# Bacillus subtilis prsA, Foldase protein PrsA

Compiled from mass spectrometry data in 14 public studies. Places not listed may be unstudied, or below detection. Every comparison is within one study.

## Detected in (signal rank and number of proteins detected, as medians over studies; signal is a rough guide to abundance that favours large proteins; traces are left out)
pellicle biofilm: rank 97 of 2500 (1 study)
cultured cells: rank 140 of 1600 (8 studies, middle half 97 to 180)
spores: rank 190 of 1500 (2 studies, 130 to 240)
spores and germinating cells: rank 330 of 1500 (1 study)

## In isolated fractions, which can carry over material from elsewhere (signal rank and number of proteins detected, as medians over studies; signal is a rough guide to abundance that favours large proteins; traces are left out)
cultured cells, cytosol: rank 97 of 930 (2 studies, 90 to 100)
cultured cells, soluble fraction: rank 190 of 1700 (1 study)

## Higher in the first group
3% ethanol (60 min) vs untreated [Bacillus subtilis PY79 wild-type cells]: 2.3-fold (n=3)
3% ethanol (60 min) vs untreated, in stressosome deletion strain [Bacillus subtilis PY79 cells with clean deletion of rsbRA-rsbS and all other stressosome components]: 2.1-fold (n=3)
3% ethanol (60 min) vs untreated, in rsbRA/rsbS stop-codon strain [Bacillus subtilis PY79 cells with stop codons in rsbRA and rsbS and deletion of other stressosome components]: 1.8-fold (n=3)

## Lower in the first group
ymcA deletion vs wild type, late exponential phase [Bacillus subtilis 168 cells grown in LB]: 2-fold (n=4)